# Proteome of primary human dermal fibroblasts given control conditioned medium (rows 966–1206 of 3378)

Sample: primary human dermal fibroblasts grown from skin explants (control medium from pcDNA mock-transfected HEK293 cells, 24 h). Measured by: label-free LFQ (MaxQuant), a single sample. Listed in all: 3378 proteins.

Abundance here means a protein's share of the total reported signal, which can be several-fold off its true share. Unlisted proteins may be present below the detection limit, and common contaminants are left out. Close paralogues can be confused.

| gene | name | amount (ppm) |
| --- | --- | --- |
| UFL1 | E3 UFM1-protein ligase 1 | 95 |
| STAT3 | Signal transducer and activator of transcription 3 | 95 |
| CUL4B | Cullin-4B | 95 |
| FSTL1 | Follistatin-related protein 1 | 95 |
| TLN2 | Talin-2 | 94 |
| AP3M1 | AP-3 complex subunit mu-1 | 94 |
| NUDT5 | ADP-sugar pyrophosphatase | 94 |
| ITGA11 | Integrin alpha-11 | 94 |
| RANGAP1 | Ran GTPase-activating protein 1 | 93 |
| EIF4B | Eukaryotic translation initiation factor 4B | 93 |
| ACOT9 | Acyl-coenzyme A thioesterase 9, mitochondrial | 93 |
| PSMD8 | 26S proteasome non-ATPase regulatory subunit 8 | 93 |
| STAT6 | Signal transducer and activator of transcription 6 | 93 |
| STAT2 | Signal transducer and activator of transcription 2 | 93 |
| NCLN | BOS complex subunit NCLN | 92 |
| SH3BGRL | Adapter SH3BGRL | 92 |
| PODXL | Podocalyxin | 92 |
| ARL6IP5 | PRA1 family protein 3 | 92 |
| FH | Fumarate hydratase, mitochondrial | 92 |
| ERGIC1 | Endoplasmic reticulum-Golgi intermediate compartment protein 1 | 91 |
| HSPA6/HSPA7 | Heat shock 70 kDa protein 6 | 91 |
| SRP54 | Signal recognition particle subunit SRP54 | 91 |
| PSMB6 | Proteasome subunit beta type-6 | 91 |
| HSDL2 | Hydroxysteroid dehydrogenase-like protein 2 | 90 |
| TMPO | Lamina-associated polypeptide 2, isoforms beta/gamma | 90 |
| GBP1 | Guanylate-binding protein 1 | 90 |
| AP1B1 | AP-1 complex subunit beta-1 | 90 |
| SDF4 | 45 kDa calcium-binding protein | 90 |
| NACA | Nascent polypeptide-associated complex subunit alpha | 90 |
| NAP1L4 | Nucleosome assembly protein 1-like 4 | 90 |
| FKBP2 | Peptidyl-prolyl cis-trans isomerase FKBP2 | 90 |
| KPNA6 | Importin subunit alpha-7 | 89 |
| VAMP3 | Vesicle-associated membrane protein 3 | 89 |
| SDHA | Succinate dehydrogenase [ubiquinone] flavoprotein subunit, mitochondrial | 89 |
| H2AC14/H2AC12/H2AJ/… | Histone H2A type 1-J | 89 |
| TOMM70 | Mitochondrial import receptor subunit TOM70 | 89 |
| CSNK2A1/CSNK2A3 | Casein kinase II subunit alpha | 88 |
| COX6B1 | Cytochrome c oxidase subunit 6B1 | 88 |
| HPRT1 | Hypoxanthine-guanine phosphoribosyltransferase | 88 |
| NPC1 | NPC intracellular cholesterol transporter 1 | 88 |
| GPD2 | Glycerol-3-phosphate dehydrogenase, mitochondrial | 88 |
| GSR | Glutathione reductase, mitochondrial | 88 |
| NDUFAB1 | Acyl carrier protein, mitochondrial | 87 |
| AK2 | Adenylate kinase 2, mitochondrial | 87 |
| ECPAS | Proteasome adapter and scaffold protein ECM29 | 87 |
| DUT | Deoxyuridine 5'-triphosphate nucleotidohydrolase, mitochondrial | 86 |
| SFXN3 | Sideroflexin-3 | 86 |
| BAX | Apoptosis regulator BAX | 86 |
| RRM1 | Ribonucleoside-diphosphate reductase large subunit | 86 |
| TBL2 | Transducin beta-like protein 2 | 86 |
| CSRP2 | Cysteine and glycine-rich protein 2 | 86 |
| ACOX1 | Peroxisomal acyl-coenzyme A oxidase 1 | 86 |
| TECR | Very-long-chain enoyl-CoA reductase | 86 |
| SNRPD2 | Small nuclear ribonucleoprotein Sm D2 | 86 |
| PSMD9 | 26S proteasome non-ATPase regulatory subunit 9 | 86 |
| PCYT1A | Choline-phosphate cytidylyltransferase A | 86 |
| KHDRBS1 | KH domain-containing, RNA-binding, signal transduction-associated protein 1 | 85 |
| NPTN | Neuroplastin | 85 |
| CAPRIN1 | Caprin-1 | 85 |
| FARSA | Phenylalanine--tRNA ligase alpha subunit | 85 |
| SUMF2 | Inactive C-alpha-formylglycine-generating enzyme 2 | 85 |
| TXNL1 | Thioredoxin-like protein 1 | 85 |
| BAG3 | BAG family molecular chaperone regulator 3 | 84 |
| SQOR | Sulfide:quinone oxidoreductase, mitochondrial | 84 |
| NT5E | 5'-nucleotidase | 84 |
| MYO1D | Unconventional myosin-Id | 84 |
| CARM1 | Histone-arginine methyltransferase CARM1 | 84 |
| ADIRF | Adipogenesis regulatory factor | 84 |
| UBE2Z | Ubiquitin-conjugating enzyme E2 Z | 84 |
| VAPB | Vesicle-associated membrane protein-associated protein B/C | 83 |
| ARL8A | ADP-ribosylation factor-like protein 8A | 83 |
| SAE1 | SUMO-activating enzyme subunit 1 | 83 |
| SDHB | Succinate dehydrogenase [ubiquinone] iron-sulfur subunit, mitochondrial | 83 |
| ATP5MG | ATP synthase F(0) complex subunit g, mitochondrial | 83 |
| SSBP1 | Single-stranded DNA-binding protein, mitochondrial | 83 |
| ANP32A | Acidic leucine-rich nuclear phosphoprotein 32 family member A | 83 |
| PPP3CA | Protein phosphatase 3 catalytic subunit alpha | 83 |
| MLEC | Malectin | 83 |
| GMFB | Glia maturation factor beta | 82 |
| QDPR | Dihydropteridine reductase | 82 |
| DSP | Desmoplakin | 82 |
| EMD | Emerin | 82 |
| CTNND1 | Catenin delta-1 | 82 |
| WDR37 | WD repeat-containing protein 37 | 82 |
| ECI2 | Enoyl-CoA delta isomerase 2 | 82 |
| MAP2K1 | Dual specificity mitogen-activated protein kinase kinase 1 | 81 |
| ERH | Enhancer of rudimentary homolog | 81 |
| NSFL1C | NSFL1 cofactor p47 | 81 |
| FUS | RNA-binding protein FUS | 81 |
| PXN | Paxillin | 81 |
| TMEM109 | Voltage-gated monoatomic cation channel TMEM109 | 81 |
| MAGT1 | Dolichyl-diphosphooligosaccharide--protein glycosyltransferase subunit MAGT1 | 81 |
| CTHRC1 | Collagen triple helix repeat-containing protein 1 | 81 |
| SEC61B | Protein transport protein Sec61 subunit beta | 81 |
| CTSL | Procathepsin L | 81 |
| UBE2V2 | Ubiquitin-conjugating enzyme E2 variant 2 | 80 |
| CYC1 | Cytochrome c1, heme protein, mitochondrial | 80 |
| HNRNPAB | Heterogeneous nuclear ribonucleoprotein A/B | 80 |
| ATP1B3 | Sodium/potassium-transporting ATPase subunit beta-3 | 80 |
| ADD3 | Gamma-adducin | 80 |
| NUTF2 | Nuclear transport factor 2 | 80 |
| FKBP11 | Peptidyl-prolyl cis-trans isomerase FKBP11 | 80 |
| CD81 | CD81 antigen | 80 |
| EHD4 | EH domain-containing protein 4 | 79 |
| DDR2 | Discoidin domain-containing receptor 2 | 79 |
| LMF2 | Lipase maturation factor 2 | 79 |
| DCTD | Deoxycytidylate deaminase | 79 |
| ZMPSTE24 | CAAX prenyl protease 1 homolog | 79 |
| SUGT1 | Protein SGT1 homolog | 79 |
| DPP3 | Dipeptidyl peptidase 3 | 79 |
| COL5A1 | Collagen alpha-1(V) chain | 79 |
| RPS27 | Small ribosomal subunit protein eS27 | 78 |
| EIF3M | Eukaryotic translation initiation factor 3 subunit M | 78 |
| HGS | Hepatocyte growth factor-regulated tyrosine kinase substrate | 78 |
| CEP170 | Centrosomal protein of 170 kDa | 78 |
| CNP | 2',3'-cyclic-nucleotide 3'-phosphodiesterase | 78 |
| CDV3 | Protein CDV3 homolog | 77 |
| GET3 | ATPase GET3 | 77 |
| ARL1 | ADP-ribosylation factor-like protein 1 | 77 |
| UBE2D3/UBE2D2 | Ubiquitin-conjugating enzyme E2 D3 | 77 |
| CTPS1 | CTP synthase 1 | 77 |
| VPS4B | Vacuolar protein sorting-associated protein 4B | 77 |
| NUCKS1 | Nuclear ubiquitous casein and cyclin-dependent kinase substrate 1 | 77 |
| PDCD5 | Programmed cell death protein 5 | 77 |
| CSNK2B | Casein kinase II subunit beta | 77 |
| HNRNPL | Heterogeneous nuclear ribonucleoprotein L | 77 |
| UNC45A | Protein unc-45 homolog A | 77 |
| DDAH1 | N(G),N(G)-dimethylarginine dimethylaminohydrolase 1 | 76 |
| PDHB | Pyruvate dehydrogenase E1 component subunit beta, mitochondrial | 76 |
| MGST3 | Glutathione S-transferase 3, mitochondrial | 76 |
| SRSF6 | Serine/arginine-rich splicing factor 6 | 76 |
| DPM1 | Dolichol-phosphate mannosyltransferase subunit 1 | 76 |
| RRAGC | Ras-related GTP-binding protein C | 76 |
| AGPS | Alkyldihydroxyacetonephosphate synthase, peroxisomal | 75 |
| UBA2 | SUMO-activating enzyme subunit 2 | 75 |
| CLIP1 | CAP-Gly domain-containing linker protein 1 | 75 |
| EIF1AX/EIF1AY | Eukaryotic translation initiation factor 1A, X-chromosomal | 75 |
| CPT1A | Carnitine O-palmitoyltransferase 1, liver isoform | 75 |
| EIF5 | Eukaryotic translation initiation factor 5 | 75 |
| SLC1A5 | Neutral amino acid transporter B(0) | 75 |
| CNTNAP3B | Contactin-associated protein-like 3B | 74 |
| KTI12 | Protein KTI12 homolog | 74 |
| HNRNPUL1 | Heterogeneous nuclear ribonucleoprotein U-like protein 1 | 74 |
| DNAJC13 | DnaJ homolog subfamily C member 13 | 74 |
| HADH | Hydroxyacyl-coenzyme A dehydrogenase, mitochondrial | 74 |
| SFXN1 | Sideroflexin-1 | 74 |
| SF3B3 | Splicing factor 3B subunit 3 | 74 |
| UFM1 | Ubiquitin-fold modifier 1 | 74 |
| GMPS | GMP synthase [glutamine-hydrolyzing] | 73 |
| PYCR1 | Pyrroline-5-carboxylate reductase 1, mitochondrial | 73 |
| MAN2B1 | Lysosomal alpha-mannosidase | 73 |
| SNRPD3 | Small nuclear ribonucleoprotein Sm D3 | 73 |
| XPNPEP1 | Xaa-Pro aminopeptidase 1 | 73 |
| SNRPB/SNRPN | Small nuclear ribonucleoprotein-associated proteins B and B' | 73 |
| PFDN1 | Prefoldin subunit 1 | 73 |
| GMPPB | Mannose-1-phosphate guanylyltransferase catalytic subunit beta | 73 |
| GRPEL1 | GrpE protein homolog 1, mitochondrial | 73 |
| ILVBL | 2-hydroxyacyl-CoA lyase 2 | 73 |
| LETM1 | Mitochondrial proton/calcium exchanger protein | 72 |
| STING1 | Stimulator of interferon genes protein | 72 |
| COPS6 | COP9 signalosome complex subunit 6 | 72 |
| TRIOBP | TRIO and F-actin-binding protein | 72 |
| NRBP1 | Nuclear receptor-binding protein | 72 |
| SRP68 | Signal recognition particle subunit SRP68 | 72 |
| SF1 | Splicing factor 1 | 71 |
| NIBAN1 | Protein Niban 1 | 71 |
| VBP1 | Prefoldin subunit 3 | 71 |
| PITPNB | Phosphatidylinositol transfer protein beta isoform | 71 |
| GPX7 | Glutathione peroxidase 7 | 71 |
| TBCB | Tubulin-folding cofactor B | 71 |
| NEK7 | Serine/threonine-protein kinase Nek7 | 71 |
| SGSH | N-sulphoglucosamine sulphohydrolase | 71 |
| PCOLCE | Procollagen C-endopeptidase enhancer 1 | 71 |
| CKB | Creatine kinase B-type | 71 |
| EIF2A | Eukaryotic translation initiation factor 2A | 70 |
| HM13 | Signal peptide peptidase | 70 |
| SRPRB | Signal recognition particle receptor subunit beta | 70 |
| CD151 | CD151 antigen | 70 |
| SH3GLB1 | Endophilin-B1 | 70 |
| APEH | Acylamino-acid-releasing enzyme | 70 |
| ENG | Endoglin | 70 |
| PDCD6 | Programmed cell death protein 6 | 69 |
| LMCD1 | LIM and cysteine-rich domains protein 1 | 69 |
| LUC7L2/FMC1 | Putative RNA-binding protein Luc7-like 2 | 69 |
| IARS2 | Isoleucine--tRNA ligase, mitochondrial | 69 |
| TIAL1 | Nucleolysin TIAR | 69 |
| PRRC1 | Protein PRRC1 | 69 |
| HACD3 | Very-long-chain (3R)-3-hydroxyacyl-CoA dehydratase 3 | 69 |
| AIMP2 | Aminoacyl tRNA synthase complex-interacting multifunctional protein 2 | 69 |
| MBNL1 | Muscleblind-like protein 1 | 69 |
| BSG | Basigin | 69 |
| STOML2 | Stomatin-like protein 2, mitochondrial | 69 |
| ADSL | Adenylosuccinate lyase | 69 |
| PTMA | Prothymosin alpha | 69 |
| SRP14 | Signal recognition particle 14 kDa protein | 68 |
| NANS | N-acetylneuraminate-9-phosphate synthase | 68 |
| LRRFIP1 | Leucine-rich repeat flightless-interacting protein 1 | 68 |
| CNBP | CCHC-type zinc finger nucleic acid binding protein | 68 |
| COPS3 | COP9 signalosome complex subunit 3 | 68 |
| ALCAM | CD166 antigen | 68 |
| LAMTOR3 | Ragulator complex protein LAMTOR3 | 68 |
| NCEH1 | Neutral cholesterol ester hydrolase 1 | 68 |
| RIC8A | Chaperone Ric-8A | 68 |
| AK3 | GTP:AMP phosphotransferase AK3, mitochondrial | 68 |
| DNAJA2 | DnaJ homolog subfamily A member 2 | 68 |
| OPTN | Optineurin | 68 |
| ABCF1 | ATP-binding cassette sub-family F member 1 | 67 |
| ZC3HAV1 | Zinc finger CCCH-type antiviral protein 1 | 67 |
| SPTLC1 | Serine palmitoyltransferase 1 | 67 |
| BUB3 | Mitotic checkpoint protein BUB3 | 67 |
| EIF4E | Eukaryotic translation initiation factor 4E | 67 |
| HMGB2 | High mobility group protein B2 | 67 |
| RDH11 | Retinol dehydrogenase 11 | 67 |
| UBE2K | Ubiquitin-conjugating enzyme E2 K | 66 |
| TNS1 | Tensin-1 | 66 |
| GSTM1 | Glutathione S-transferase Mu 1 | 66 |
| MOGS | Mannosyl-oligosaccharide glucosidase | 66 |
| TARDBP | TAR DNA-binding protein 43 | 66 |
| GPX1 | Glutathione peroxidase 1 | 66 |
| TGFBI | Transforming growth factor-beta-induced protein ig-h3 | 66 |
| C1QBP | Complement component 1 Q subcomponent-binding protein, mitochondrial | 66 |
| LOX | Protein-lysine 6-oxidase | 66 |
| CBX3 | Chromobox protein homolog 3 | 65 |
| UBE2I | SUMO-conjugating enzyme UBC9 | 65 |
| PTPN11 | Tyrosine-protein phosphatase non-receptor type 11 | 65 |
| PACSIN2 | Protein kinase C and casein kinase substrate in neurons protein 2 | 65 |
| GPX4 | Phospholipid hydroperoxide glutathione peroxidase GPX4 | 65 |
| NEDD8 | Ubiquitin-like protein NEDD8 | 65 |
| CPPED1 | Serine/threonine-protein phosphatase CPPED1 | 65 |
| VTA1 | Vacuolar protein sorting-associated protein VTA1 homolog | 65 |
| FAM3C | Protein FAM3C | 65 |
| PRMT5 | Protein arginine N-methyltransferase 5 | 64 |
| NRAS | GTPase NRas | 64 |
| ASL | Argininosuccinate lyase | 64 |
| STX7 | Syntaxin-7 | 64 |
| DAZAP1 | DAZ-associated protein 1 | 64 |
| ACSL4 | Long-chain-fatty-acid--CoA ligase 4 | 64 |
| SLIRP | SRA stem-loop-interacting RNA-binding protein, mitochondrial | 63 |
| UFC1 | Ubiquitin-fold modifier-conjugating enzyme 1 | 63 |
| NSDHL | Sterol-4-alpha-carboxylate 3-dehydrogenase, decarboxylating | 63 |
| H1-4/H1-3 | Histone H1.4 | 63 |